# P01843 – Ig lambda-1 chain C region, Mus musculus

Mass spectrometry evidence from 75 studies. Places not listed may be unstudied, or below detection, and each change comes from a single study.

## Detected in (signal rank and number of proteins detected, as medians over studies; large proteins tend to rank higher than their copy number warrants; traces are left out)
- ascites  rank 130 of 1500 (2 studies)
- urine  rank 150 of 580 (5 studies, 38 to 340)
- blood plasma  rank 120 of 400 (12 studies, middle half 110 to 160)
- blood plasma (Mus musculus with Candida albicans)  rank 150 of 450 (1 study)
- peritoneal fluid  rank 93 of 160 (1 study)
- blood serum  rank 150 of 300 (4 studies, 100 to 220)
- small intestine  rank 730 of 6900 (1 study)
- feces (microbial community with Mus musculus)  rank 160 of 310 (3 studies, 52 to 470)
- cecal contents (microbial community with Mus musculus)  rank 480 of 1800 (1 study)
- cerebrospinal fluid  rank 410 of 810 (2 studies, 380 to 450)
- bronchoalveolar lavage fluid  rank 700 of 1900 (2 studies, 180 to 1200)
- subcutaneous adipose tissue  rank 1400 of 6200 (2 studies, 550 to 2300)
- lineage-negative bone marrow cells  rank 1200 of 4000 (1 study)
- visceral adipose tissue  rank 1600 of 6300 (2 studies, 940 to 2300)
- feces  rank 670 of 990 (1 study)
- subcutaneous white adipose tissue  rank 2200 of 6900 (2 studies, 2200 to 2300)
- epididymal white adipose tissue  rank 2000 of 4800 (3 studies, 860 to 2900)
- lung  rank 2100 of 5800 (5 studies, 1100 to 5000)
- spleen  rank 2200 of 5400 (5 studies, 1500 to 3300)
- muscle  rank 1700 of 3500 (1 study)
- intestine  rank 1500 of 2600 (1 study)
- colon  rank 2000 of 3600 (4 studies, 1600 to 4100)
- splenic red pulp macrophages  rank 2800 of 6400 (1 study)
- cecum  rank 2400 of 4200 (1 study)
- liver  rank 2900 of 6500 (10 studies, middle half 2600 to 3500)
- spinal cord  rank 2100 of 3300 (1 study)
- B cells  rank 2900 of 6000 (1 study)
- kidney  rank 3000 of 6000 (3 studies, 2700 to 4500)
- brown adipose tissue  rank 3100 of 6100 (3 studies, 2700 to 3500)
- spleen B cells  rank 3300 of 5300 (1 study)
- marginal zone B cells  rank 3200 of 4900 (1 study)
- splenic marginal zone B cells  rank 3200 of 4900 (1 study)
- CD4+ T cells  rank 4800 of 7100 (1 study)

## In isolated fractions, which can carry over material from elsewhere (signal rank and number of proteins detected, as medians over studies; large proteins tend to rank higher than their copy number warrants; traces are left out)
- blood plasma, extracellular vesicles  rank 270 of 1200 (2 studies, 150 to 380)
- liver, membranes  rank 940 of 3500 (1 study)

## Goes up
- malaria-associated ARDS at 9 days post-infection vs uninfected control — TCA/acetone-precipitated serum of adult male DBA/2 mice — 1.9x (n=4)
- A30P alpha-synuclein transgenic vs wild type, at 18 months of age — cerebrospinal fluid of mice — 2.4x (n=6)
- bleomycin (21 days) vs PBS, in wild type — lung of adult C57BL/6J mice — 1.5x (n=3)
- imiquimod with vehicle gel vs vehicle gel only — back skin of adult mice — 3.3x (n=6)
- aged vs young, in males — tear fluid of C57BL/6 mice — 2.7x (n=11)

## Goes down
- rapamycin vs no rapamycin, both with anti-IgM + anti-CD40 + IL-4 — primary B cells from mouse lymph nodes, activated in culture — 1.7x (n=3)
- sepsis-associated acute kidney injury vs sepsis without kidney injury, both 24 h after LPS — kidney of adult male C57BL/6 mice — 3.2x (n=6)

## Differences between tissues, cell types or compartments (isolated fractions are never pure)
- thymus vs spleen — Mus musculus — quantified only in spleen (n=3)